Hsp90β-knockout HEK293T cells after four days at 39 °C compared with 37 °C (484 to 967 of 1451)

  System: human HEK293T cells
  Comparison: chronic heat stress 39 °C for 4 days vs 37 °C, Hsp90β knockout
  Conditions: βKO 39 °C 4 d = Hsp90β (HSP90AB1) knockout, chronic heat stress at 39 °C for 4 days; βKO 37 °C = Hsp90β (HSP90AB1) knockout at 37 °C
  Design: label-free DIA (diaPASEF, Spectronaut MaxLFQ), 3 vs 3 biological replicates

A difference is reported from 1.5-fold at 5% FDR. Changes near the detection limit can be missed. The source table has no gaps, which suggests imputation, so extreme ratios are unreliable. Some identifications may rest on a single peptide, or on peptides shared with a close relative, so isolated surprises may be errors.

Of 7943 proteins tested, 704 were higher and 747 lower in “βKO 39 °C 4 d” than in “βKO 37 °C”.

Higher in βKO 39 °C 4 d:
gene,fold,consistent_replicates
PDIA4,2x,3/3
CKS2,2x,3/3
RALGAPA2,2x,3/3
TBC1D2B,2x,3/3
ABHD5,2x,3/3
SMIM1,2x,3/3
FMN2,2x,3/3
CSRP2,2x,3/3
TRIM5,2x,3/3
ARHGEF6,2x,3/3
FAHD2B,2x,3/3
LAMA3,2x,3/3
ALDH4A1,2x,3/3
SUFU,2x,3/3
NHLRC3,2x,3/3
IRAK4,2x,3/3
LLGL2,2x,3/3
UCK1,2x,3/3
BRI3BP,2x,3/3
RAB2B,2x,3/3
ARL10,2x,3/3
MAPRE3,2x,3/3
TTC9,2x,3/3
CERCAM,2x,3/3
SERPINI1,2x,3/3
ZFTRAF1,2x,3/3
TPM1,2x,3/3
SDSL,2x,3/3
SMPDL3A,2x,3/3
DRAM2,2x,3/3
SELENBP1,2x,3/3
ACTN4,2x,3/3
TBC1D32,2x,3/3
HEXB,2x,3/3
CNTN1,2x,3/3
FAM177A1,2x,3/3
TMEM35A,2x,3/3
GEMIN2,2x,3/3
GNAZ,2x,3/3
PCYOX1L,2x,3/3
EPDR1,2x,3/3
PBLD,2x,3/3
FOXC1,2x,3/3
POMGNT1,2x,3/3
BTN2A1,1.9x,3/3
ETFRF1,1.9x,3/3
MAN2B2,1.9x,3/3
PAPSS2,1.9x,3/3
DDAH2,1.9x,3/3
ANXA4,1.9x,3/3
GNG7,1.9x,3/3
PRCP,1.9x,3/3
NAIF1,1.9x,3/3
HMGCL,1.9x,3/3
SLC38A10,1.9x,3/3
SERPINH1,1.9x,3/3
DLGAP4,1.9x,3/3
SLC12A6,1.9x,3/3
DBT,1.9x,3/3
HSP90AA1,1.9x,3/3
TPPP,1.9x,3/3
FKBP1B,1.9x,3/3
RHOT1,1.9x,3/3
TRIM36,1.9x,3/3
MFSD10,1.9x,3/3
TOR1AIP1,1.9x,3/3
DYNC1LI2,1.9x,3/3
PLA2G15,1.9x,3/3
PEA15,1.9x,3/3
MTFR1L,1.9x,3/3
CAP2,1.9x,3/3
ARF4,1.9x,3/3
SHARPIN,1.9x,3/3
KITLG,1.9x,3/3
TIGAR,1.9x,3/3
PPP1R21,1.9x,3/3
MAN2A2,1.9x,3/3
TRIM3,1.9x,3/3
PHYHD1,1.9x,3/3
DHRS7,1.9x,3/3
SCLY,1.9x,3/3
EPHX2,1.9x,3/3
RAB3A,1.9x,3/3
PPIC,1.9x,3/3
KAT2B,1.9x,3/3
LMAN2,1.9x,3/3
FCGRT,1.9x,3/3
TRIQK,1.9x,3/3
ANXA3,1.9x,3/3
SQOR,1.9x,3/3
TPM4,1.9x,3/3
NIT1,1.9x,3/3
RNF213,1.9x,3/3
FGD4,1.9x,3/3
ABAT,1.9x,3/3
TMEM63B,1.9x,3/3
RAB27A,1.9x,3/3
ITGB1,1.8x,3/3
TIMM10,1.8x,3/3
CFDP1,1.8x,3/3
DEPDC1,1.8x,3/3
VPS13A,1.8x,3/3
MYEF2,1.8x,3/3
HSP90B1,1.8x,3/3
APOBEC3F,1.8x,3/3
CALCOCO2,1.8x,3/3
EGFL7,1.8x,3/3
CHPF2,1.8x,3/3
HAGH,1.8x,3/3
SLC26A6,1.8x,3/3
APOBEC3B,1.8x,3/3
NUDCD3,1.8x,3/3
STAT2,1.8x,3/3
STARD10,1.8x,3/3
ALDH6A1,1.8x,3/3
SLC39A11,1.8x,3/3
PTGFRN,1.8x,3/3
HIBADH,1.8x,3/3
EXT2,1.8x,3/3
ENPP4,1.8x,3/3
GNS,1.8x,3/3
CALR,1.8x,3/3
EPPK1,1.8x,3/3
ARVCF,1.8x,3/3
HSD17B11,1.8x,3/3
RGP1,1.8x,3/3
MAGED4,1.8x,3/3
CCDC90B,1.8x,3/3
SEPTIN8,1.8x,3/3
SUGP2,1.8x,3/3
RBPMS2,1.8x,3/3
HDGFL3,1.8x,3/3
RBM23,1.8x,3/3
SMPDL3B,1.8x,3/3
ENTPD5,1.8x,3/3
MAGED2,1.8x,3/3
PSMB9,1.8x,3/3
ANKH,1.8x,3/3
IDH2,1.8x,3/3
GGH,1.8x,3/3
E2F3,1.8x,3/3
PITPNM1,1.8x,3/3
CACNA2D2,1.8x,3/3
PRKAB2,1.8x,3/3
KIF13B,1.8x,3/3
RAB23,1.8x,3/3
TMOD1,1.8x,3/3
CUEDC2,1.8x,3/3
HDAC5,1.8x,3/3
RILPL1,1.8x,3/3
LMOD1,1.8x,3/3
SLC25A46,1.7x,3/3
CTSD,1.7x,3/3
PHPT1,1.7x,3/3
DGKA,1.7x,3/3
ARSB,1.7x,3/3
RUFY3,1.7x,3/3
PIP5K1C,1.7x,3/3
FSD1,1.7x,3/3
ZFYVE1,1.7x,3/3
CYFIP2,1.7x,3/3
TTC17,1.7x,3/3
EIF4EBP2,1.7x,3/3
DGLUCY,1.7x,3/3
SLC25A24,1.7x,3/3
PCDH10,1.7x,3/3
TCTN3,1.7x,3/3
BLVRB,1.7x,3/3
NAAA,1.7x,3/3
PALLD,1.7x,3/3
RABGAP1,1.7x,3/3
UBL5,1.7x,3/3
H1-0,1.7x,3/3
PARVA,1.7x,3/3
SCARB2,1.7x,3/3
PARD3B,1.7x,3/3
DNAJB2,1.7x,3/3
SYNE1,1.7x,3/3
TGOLN2,1.7x,3/3
SYNE2,1.7x,3/3
RTN1,1.7x,3/3
HECTD4,1.7x,3/3
UBE2H,1.7x,3/3
ITGA5,1.7x,3/3
RASSF2,1.7x,3/3
PCTP,1.7x,3/3
MANF,1.7x,3/3
LAMA5,1.7x,3/3
STBD1,1.7x,3/3
CROCC,1.7x,3/3
ALG12,1.7x,3/3
ITM2B,1.7x,3/3
SGO1,1.7x,3/3
ITGAV,1.7x,3/3
ASAH1,1.7x,3/3
TPPP3,1.7x,3/3
FAS,1.7x,3/3
LMNA,1.7x,3/3
PRKG1,1.7x,3/3
GSTM2,1.7x,3/3
PLLP,1.7x,3/3
TMEM168,1.7x,3/3
GXYLT1,1.7x,3/3
SYNJ2BP,1.7x,3/3
DENND11,1.7x,3/3
AKAP11,1.7x,3/3
KHDRBS2,1.7x,3/3
HOGA1,1.7x,3/3
TAX1BP1,1.7x,3/3
ODF2,1.7x,3/3
HOXA11,1.7x,3/3
ALG9,1.7x,3/3
SCPEP1,1.7x,3/3
RAI14,1.7x,3/3
CHSY1,1.7x,3/3
FAM50A,1.7x,3/3
ABHD16A,1.7x,3/3
SHROOM1,1.7x,3/3
CPT1A,1.7x,3/3
VPS28,1.7x,3/3
FBXO22,1.7x,3/3
SLC25A42,1.7x,3/3
SUN2,1.7x,3/3
GORASP1,1.7x,3/3
GALNT11,1.7x,3/3
KYAT1,1.7x,3/3
ABHD3,1.7x,3/3
SPPL2B,1.7x,3/3
HMBOX1,1.7x,3/3
SQSTM1,1.7x,3/3
ACBD5,1.7x,3/3
C1orf226,1.7x,3/3
HOMER3,1.7x,3/3
C15orf38-AP3S2,1.7x,3/3
GPC3,1.7x,3/3
SH3BGRL2,1.7x,3/3
MAVS,1.7x,3/3
FGFR1OP2,1.7x,3/3
RFTN1,1.7x,3/3
CEP97,1.7x,3/3
NOTCH3,1.7x,3/3

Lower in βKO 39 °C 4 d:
gene,fold,consistent_replicates
TYMS,1.9x,3/3
COX11,1.9x,3/3
PES1,1.9x,3/3
PUS7L,1.9x,3/3
DDX19B,1.9x,3/3
MRPS18B,1.9x,3/3
ATM,1.9x,3/3
RRP1B,1.9x,3/3
CTU1,1.9x,3/3
RPP25L,1.9x,3/3
ADAT3,1.9x,3/3
METTL8,1.9x,3/3
PTRH2,1.9x,3/3
GNL2,1.9x,3/3
JMJD4,1.9x,3/3
DUS3L,1.9x,3/3
NOP2,1.9x,3/3
hCG_1984214,1.9x,3/3
GTPBP4,1.9x,3/3
KLHDC4,1.9x,3/3
GSTM5,1.9x,3/3
RRP7A,1.9x,3/3
SELENOH,1.9x,3/3
FADS2,1.9x,3/3
NLE1,1.9x,3/3
DTX2,1.9x,3/3
BRIP1,1.9x,3/3
ANKRD39,1.9x,3/3
UBAP2,1.9x,3/3
ITFG2,1.9x,3/3
CARMIL2,1.9x,3/3
ZNF146,1.9x,3/3
TENT4B,1.9x,3/3
RPL7L1,1.9x,3/3
FAIM,1.9x,3/3
MRPL14,1.9x,3/3
NTHL1,1.9x,3/3
SLC25A32,1.9x,3/3
DAP3,1.9x,3/3
MSMO1,1.9x,3/3
RPF1,1.9x,3/3
METTL21A,1.9x,3/3
XRN2,1.9x,3/3
ADSL,1.9x,3/3
RAD54B,1.9x,3/3
DHX30,1.9x,3/3
UBLCP1,1.9x,3/3
MRM1,1.9x,3/3
SPOUT1,1.9x,3/3
USP36,1.9x,3/3
IFRD2,1.9x,3/3
ESPL1,1.8x,3/3
ACTR3B,1.8x,3/3
TRMT5,1.8x,3/3
SZRD1,1.8x,3/3
FTSJ3,1.8x,3/3
TRUB2,1.8x,3/3
ABCF3,1.8x,3/3
MTERF4,1.8x,3/3
ESPNL,1.8x,3/3
TRIT1,1.8x,3/3
COX7A2L,1.8x,3/3
UTP4,1.8x,3/3
NIP7,1.8x,3/3
DDX52,1.8x,3/3
NOCT,1.8x,3/3
BAZ1A,1.8x,3/3
NIFK,1.8x,3/3
SINHCAF,1.8x,3/3
PPP4R3B,1.8x,3/3
DHX36,1.8x,3/3
PDK1,1.8x,3/3
RIOX2,1.8x,3/3
POLRMT,1.8x,3/3
UBN2,1.8x,3/3
MRPS27,1.8x,3/3
PTBP2,1.8x,3/3
HGH1,1.8x,3/3
TMEM177,1.8x,3/3
UTP15,1.8x,3/3
MRPL48,1.8x,3/3
DYNC2I2,1.8x,3/3
MTO1,1.8x,3/3
DDX55,1.8x,3/3
MYO19,1.8x,3/3
USP42,1.8x,3/3
BOP1,1.8x,3/3
PARL,1.8x,3/3
METTL5,1.8x,3/3
UTP6,1.8x,3/3
GFUS,1.8x,3/3
MRPL24,1.8x,3/3
ATAD3B,1.8x,3/3
TFAP4,1.8x,3/3
NAF1,1.8x,3/3
BMS1,1.8x,3/3
B4DLN1,1.8x,3/3
SNUPN,1.8x,3/3
UTP18,1.8x,3/3
NAA25,1.8x,3/3
GLUL,1.8x,3/3
MRPS25,1.8x,3/3
DDX11L8,1.8x,3/3
COA7,1.8x,3/3
TOP3A,1.8x,3/3
MSANTD7,1.8x,3/3
TBL3,1.8x,3/3
WDR4,1.8x,3/3
NAT10,1.8x,3/3
SUV39H1,1.8x,3/3
NOL11,1.8x,3/3
CEP76,1.8x,3/3
MRPL4,1.8x,3/3
ALAS1,1.8x,3/3
YRDC,1.8x,3/3
MRPS2,1.8x,3/3
PWP2,1.8x,3/3
WDR3,1.8x,3/3
ZNF446,1.8x,3/3
SKA3,1.8x,3/3
CCNT2,1.8x,3/3
PUSL1,1.8x,3/3
ELAC2,1.8x,3/3
MRPL34,1.8x,3/3
DNLZ,1.8x,3/3
MRPL21,1.8x,3/3
ZNF195,1.8x,3/3
DOHH,1.8x,3/3
CSDE1,1.8x,3/3
DDX27,1.8x,3/3
PMM2,1.8x,3/3
ESRRG,1.8x,3/3
MRPS22,1.8x,3/3
PEX10,1.8x,3/3
RIOK1,1.8x,3/3
LSS,1.8x,3/3
RTN4IP1,1.8x,3/3
C19orf47,1.8x,3/3
RPS19BP1,1.8x,3/3
BRAT1,1.8x,3/3
PPP2R1B,1.8x,3/3
HEATR1,1.8x,3/3
PPP1R14B,1.8x,3/3
DDX54,1.8x,3/3
MRPS7,1.8x,3/3
ZBED4,1.8x,3/3
MRPS24,1.7x,3/3
MRPL10,1.7x,3/3
CLK3,1.7x,3/3
TTLL4,1.7x,3/3
ALKBH2,1.7x,3/3
RHOT2,1.7x,3/3
PYCR3,1.7x,3/3
MRPS18A,1.7x,3/3
ELP1,1.7x,3/3
VARS1,1.7x,3/3
RRP15,1.7x,3/3
PROSER2,1.7x,3/3
AXIN1,1.7x,3/3
TASOR2,1.7x,3/3
POP1,1.7x,3/3
SLC7A6,1.7x,3/3
GEN1,1.7x,3/3
KNTC1,1.7x,3/3
MDN1,1.7x,3/3
TMEM223,1.7x,3/3
DNA2,1.7x,3/3
RBFA,1.7x,3/3
FDPS,1.7x,3/3
SLC29A1,1.7x,3/3
NEPRO,1.7x,3/3
ZNF668,1.7x,3/3
SDAD1,1.7x,3/3
GCAT,1.7x,3/3
MRRF,1.7x,3/3
SEC11C,1.7x,3/3
SLC6A15,1.7x,3/3
WDR36,1.7x,3/3
TRMT61A,1.7x,3/3
ZBTB33,1.7x,3/3
MRPS15,1.7x,3/3
RIOK3,1.7x,3/3
H1-4,1.7x,3/3
ANKRD49,1.7x,3/3
NSDHL,1.7x,3/3
METTL1,1.7x,3/3
ACTR8,1.7x,3/3
FOXRED1,1.7x,3/3
DPH5,1.7x,3/3
KATNB1,1.7x,3/3
POLR1G,1.7x,3/3
AACS,1.7x,3/3
NOP9,1.7x,3/3
VRK1,1.7x,3/3
DCAF13,1.7x,3/3
GJA1,1.7x,3/3
AP5B1,1.7x,3/3
AMMECR1L,1.7x,3/3
TBRG4,1.7x,3/3
MRPS9,1.7x,3/3
C18orf21,1.7x,3/3
SKA1,1.7x,3/3
WDR89,1.7x,3/3
GARRE1,1.7x,3/3
EXOG,1.7x,3/3
IFT70A,1.7x,3/3
ABCE1,1.7x,3/3
SCARB1,1.7x,3/3
HMOX1,1.7x,3/3
WDR46,1.7x,3/3
METTL17,1.7x,3/3
ALKBH8,1.7x,3/3
CEBPZ,1.7x,3/3
NUDT12,1.7x,3/3
R3HCC1,1.7x,3/3
GARS1,1.7x,3/3
ING5,1.7x,3/3
PNPT1,1.7x,3/3
MRPS34,1.7x,3/3
MRPL50,1.7x,3/3
GGNBP2,1.7x,3/3
ZCCHC7,1.7x,3/3
ATAD3A,1.7x,3/3
CMSS1,1.7x,3/3
SURF6,1.7x,3/3
FCF1,1.7x,3/3
RAD54L,1.7x,3/3
PSME4,1.7x,3/3
HLTF,1.7x,3/3
RCHY1,1.7x,3/3
CCDC137,1.7x,3/3
NOL10,1.7x,3/3
TMEM161A,1.7x,3/3
POLDIP2,1.7x,3/3
DOLK,1.7x,3/3
DDX10,1.7x,3/3
AMMECR1,1.7x,3/3
ESRRA,1.7x,3/3
RCOR2,1.7x,3/3
TRIM65,1.7x,3/3
PINX1,1.7x,3/3
MTG1,1.7x,3/3
GPBP1L1,1.7x,3/3